**PE 18:3_20:5**

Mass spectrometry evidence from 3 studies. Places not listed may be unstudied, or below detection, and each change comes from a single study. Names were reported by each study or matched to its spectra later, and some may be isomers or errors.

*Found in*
- skeletal muscle (Danio rerio) — 1 study
- liver (Mus musculus) — 1 study
- optic tectum (Xenopus laevis) — 1 study